Sus scrofa TIMM10 (Mitochondrial import inner membrane translocase subunit)

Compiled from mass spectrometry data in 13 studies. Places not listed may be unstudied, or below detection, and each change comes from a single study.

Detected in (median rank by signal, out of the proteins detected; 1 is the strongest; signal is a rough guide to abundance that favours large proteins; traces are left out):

• anterior pituitary cells; rank 900 of 6400 (1 study)
• heart left ventricle; rank 1000 of 3500 (1 study)
• skeletal muscle; rank 490 of 780 (1 study)
• liver; rank 1700 of 5600 (1 study)
• longissimus dorsi muscle; rank 1800 of 5100 (1 study)
• pancreatic ductal organoids; rank 2500 of 8300 (1 study)
• fermented sausage (Sus scrofa with Lactococcus lactis); rank 1200 of 1900 (1 study)
• pancreas; rank 2300 of 6500 (2 studies, 1300 to 3300)
• granulosa cells; rank 1700 of 3100 (1 study)
• jejunum; rank 2000 of 3500 (1 study)
• distal colon; rank 2100 of 3200 (1 study)
• proximal colon; rank 2400 of 3500 (1 study)
• caudate nucleus; rank 2900 of 5100 (1 study)
• endometrium; rank 3400 of 5100 (1 study)

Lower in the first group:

• 6 months vs 0 months old, large-body Lijiang pigs — longissimus dorsi muscle of large-body Lijiang pigs — 1.6× (n=3)